**LOC100274579, Phosphoglycerate kinase in Zea mays**

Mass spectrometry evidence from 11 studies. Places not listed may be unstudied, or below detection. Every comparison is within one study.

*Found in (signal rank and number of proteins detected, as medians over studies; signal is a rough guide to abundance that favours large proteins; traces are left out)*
- root  rank 14 of 1000 (4 studies, 6 to 49)
- root (Zea mays with Herbaspirillum seropedicae)  rank 29 of 1000 (1 study)
- embryo  rank 73 of 1700 (1 study)
- callus  rank 81 of 1400 (1 study)
- leaf  rank 92 of 1500 (3 studies, 4 to 100)
- leaf (Zea mays with Bipolaris maydis)  rank 180 of 680 (1 study)

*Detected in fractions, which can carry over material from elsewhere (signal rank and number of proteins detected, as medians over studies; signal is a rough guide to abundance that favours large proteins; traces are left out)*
- leaf, depleted of abundant proteins  rank 19 of 2100 (1 study)
- root, soluble fraction  rank 37 of 1100 (1 study)
- root apoplast, apoplastic fluid  rank 50 of 1200 (1 study)

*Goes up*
- callus induced in culture from mature zygotic embryos of maize Tuxpeño VS-535 vs mature zygotic embryos of maize Tuxpeño VS-535 | callus induced from mature embryo (one month) vs mature embryo | 1.8x (n=3)

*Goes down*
- mature zygotic embryos of maize Tuxpeño VS-535 vs immature zygotic embryos of maize Tuxpeño VS-535 | mature embryo vs immature embryo | 1.6x (n=3)